**Sus scrofa Calreticulin (CALR) [P28491]**

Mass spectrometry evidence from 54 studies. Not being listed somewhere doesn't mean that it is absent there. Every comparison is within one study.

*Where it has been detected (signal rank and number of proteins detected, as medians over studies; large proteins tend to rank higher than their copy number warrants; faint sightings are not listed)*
* anterior pituitary cells	no. 29 of 6400 (1 study)
* endometrium	no. 26 of 5100 (1 study)
* granulosa cells	no. 24 of 3700 (2 studies, 23 to 26)
* pituitary gland	no. 35 of 6400 (1 study)
* peripheral blood mononuclear cells	no. 32 of 2800 (1 study)
* pancreatic ductal organoids	no. 64 of 8300 (1 study)
* IPEC-J2 cells	no. 39 of 2000 (1 study)
* lung	no. 59 of 4600 (1 study)
* Sertoli cells	no. 7 of 59 (1 study)
* pancreas	no. 78 of 6500 (2 studies, 73 to 82)
* jejunum (Sus scrofa domesticus with Porcine epidemic diarrhea virus)	no. 36 of 1300 (1 study)
* adenohypophysis	no. 54 of 2600 (1 study)
* IPEC-J2 cells (Sus scrofa with Salmonella enterica)	no. 48 of 2100 (1 study)
* monocyte-derived macrophages (Sus scrofa with Suid alphaherpesvirus 1)	no. 18 of 200 (1 study)
* liver	no. 84 of 3700 (2 studies, 21 to 150)
* monocyte-derived macrophages	no. 18 of 170 (1 study)
* jejunum	no. 50 of 1300 (1 study)
* oocytes	no. 62 of 1700 (1 study)
* glomerulus	no. 61 of 1400 (1 study)
* distal colon	no. 94 of 3200 (1 study)
* kidney	no. 100 of 3300 (1 study)
* airway leukocytes	no. 90 of 2400 (1 study)
* WSL cells	no. 110 of 3300 (2 studies, 99 to 120)
* liver	no. 75 of 1500 (1 study)
* stomach pylorus	no. 110 of 3000 (1 study)
* monocyte-derived macrophages (Sus scrofa with African swine fever virus)	no. 33 of 270 (1 study)
* lung	no. 130 of 4200 (2 studies, 110 to 150)
* lung lower lobe	no. 120 of 3200 (1 study)
* lung upper lobe	no. 120 of 2900 (1 study)
* jejunum	no. 130 of 3500 (1 study)
* retina	no. 59 of 630 (2 studies, 47 to 71)
* proximal colon	no. 140 of 3500 (1 study)
* muscle satellite cells	no. 130 of 2700 (1 study)
* stomach fundus	no. 120 of 2400 (1 study)
* WSL-R cells	no. 53 of 390 (1 study)
* vocal fold	no. 110 of 1600 (1 study)
* ileum	no. 160 of 3300 (1 study)
* left atrium	no. 210 of 5200 (1 study)
* duodenum	no. 180 of 3500 (1 study)
* right ventricle	no. 220 of 5000 (1 study)
* left ventricle	no. 220 of 5000 (1 study)
* fermented sausage (Sus scrofa with Lactococcus lactis)	no. 140 of 1900 (1 study)
* right atrium	no. 240 of 5200 (1 study)
* bladder urothelium	no. 88 of 490 (1 study)
* cerebral cortex	no. 280 of 4600 (1 study)
* small intestine submucosa	no. 160 of 1300 (1 study)
* longissimus dorsi muscle	no. 320 of 5100 (1 study)
* breast	no. 210 of 2200 (1 study)
* articular cartilage	no. 120 of 520 (1 study)
* cecum	no. 320 of 3500 (1 study)
* skeletal muscle	no. 260 of 1800 (4 studies, 220 to 580)
* skeletal muscle (upper arm)	no. 250 of 1600 (1 study)
* skeletal muscle (thigh)	no. 270 of 1700 (1 study)
* caudate nucleus	no. 500 of 5100 (1 study)
* heart	no. 370 of 1700 (3 studies, 260 to 570)
* maxillary alveolar bone	no. 180 of 430 (1 study)
* skeletal muscle	no. 280 of 780 (1 study)
* heart left ventricle	no. 500 of 2400 (2 studies, 320 to 670)
* biceps femoris muscle	no. 310 of 910 (1 study)
* triceps brachii muscle	no. 320 of 950 (1 study)
* cerebrospinal fluid	no. 280 of 740 (1 study)
* heart	no. 390 of 1400 (1 study)
* mandibular alveolar bone	no. 220 of 400 (1 study)
* artery	no. 510 of 2100 (1 study)
* blood plasma	no. 390 of 1000 (1 study)
* sperm	no. 1000 of 1700 (1 study)

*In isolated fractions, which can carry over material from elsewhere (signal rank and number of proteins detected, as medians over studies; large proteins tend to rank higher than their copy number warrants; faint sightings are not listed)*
* liver, microsomes	no. 23 of 1000 (2 studies, 19 to 27)
* liver, microsomes	no. 150 of 1600 (1 study)
* small intestine, extracellular matrix	no. 140 of 700 (1 study)
* artery, decellularized extracellular matrix	no. 320 of 2400 (1 study)
* liver, cytosol	no. 250 of 1300 (1 study)
* kidney, cytosol	no. 280 of 1600 (1 study)
* gastric parietal cells, stimulation-associated vesicles	no. 380 of 2400 (1 study)
* gastric parietal cells, tubulovesicles	no. 530 of 2400 (1 study)

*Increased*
* skeletal muscle of domestic pigs; DMD exon 52 deletion vs wild type, 4 months old: 1.5× (n=4)
* skeletal muscle of domestic pigs; DMD exon 52 deletion vs wild type, older than 6 months: 3.3× (n=2)
* skeletal muscle (tibialis cranialis) of 3.5-month-old pigs; Duchenne muscular dystrophy model (DMD exon 52 deletion) vs wild type: 1.6× (n=3)